== N-Acetyl-beta-alanine ==

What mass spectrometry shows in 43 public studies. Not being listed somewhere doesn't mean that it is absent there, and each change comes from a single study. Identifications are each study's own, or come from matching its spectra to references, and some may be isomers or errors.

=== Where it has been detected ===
- blood plasma (Homo sapiens) — 11 studies
- blood serum (Homo sapiens) — 6 studies
- blood serum (Mus musculus) — 5 studies
- blood plasma (Mus musculus) — 4 studies
- urine (Homo sapiens) — 3 studies
- feces (Homo sapiens) — 2 studies
- feces (microbial community with Homo sapiens) — 2 studies
- blood plasma (Canis lupus familiaris) — 1 study
- blood serum (Homo sapiens with Plasmodium falciparum) — 1 study
- peripheral blood mononuclear cells (Homo sapiens) — 1 study
- tumor-associated myeloid cells (Homo sapiens) — 1 study
- cerebrospinal fluid (Homo sapiens) — 1 study
- liver (Macaca fascicularis) — 1 study
- blood serum (Macaca fascicularis) — 1 study
- hepatic portal vein serum (Macaca fascicularis) — 1 study
- feces (Mus musculus) — 1 study
- feces (Mus musculus with Bacteroides acidifaciens) — 1 study
- feces (Mus musculus with Clostridia) — 1 study
- feces (Mus musculus with Escherichia coli) — 1 study
- cecal contents (Mus musculus) — 1 study
- cecal contents (Mus musculus with Clostridioides difficile) — 1 study
- lung (Mus musculus) — 1 study
- blood (Mus musculus) — 1 study
- blood plasma (Mus musculus with Plasmodium chabaudi) — 1 study
- kidney (Mus musculus) — 1 study
- cecum (Mus musculus with Escherichia coli) — 1 study
- cecum (Mus musculus) — 1 study
- cerebral cortex (Mus musculus) — 1 study
- liver (Mus musculus) — 1 study
- 3T3-L1 cells (Mus musculus) — 1 study
- liver (Rattus norvegicus) — 1 study
- right ventricle (Rattus norvegicus) — 1 study
- cecal contents (microbial community with Mus musculus) — 1 study

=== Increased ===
- day 7 of differentiation vs day 0, control siRNA — mouse 3T3-L1 cells — 3.5-fold (n=3)
- high-dose glucagon infusion 71 h vs before infusion — blood plasma of healthy adults with overweight or obesity — 1.7-fold (n=10)
- high-dose glucagon vs placebo, both at 71 h of infusion — blood plasma of healthy adults with overweight or obesity — 1.6-fold (n=10)
- Plasmodium chabaudi infection vs uninfected — plasma of female NZO/HILtJ mice — 1.8-fold (n=10)
- week 2 vs week 1 after diagnosis — stool of people with primary Clostridioides difficile infection — 2.2-fold (n=46)
- week 4 vs week 1 after diagnosis — stool of people with primary Clostridioides difficile infection — 1.9-fold (n=36)
- ozone vs air, both on control water — lung tissue of adult male C57BL/6J mice — 2-fold (n=8)
- house dust mite sensitization vs saline, filtered air — microdissected lung airways of adult female BALB/c mice — 2-fold (n=8)
- monocrotaline with vehicle vs control — right ventricular free wall of adult male rats — 2.4-fold (n=10)

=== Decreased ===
- Idh3b siRNA vs control siRNA, day 7 of differentiation — mouse 3T3-L1 cells — 5.1-fold (n=3)
- Clostridia consortium colonization vs germ-free — feces of germ-free C57BL/6 mice — 5.4-fold (n=4)
- SC144 vs vehicle, both in monocrotaline rats — right ventricular free wall of adult male rats — 2.2-fold (n=10)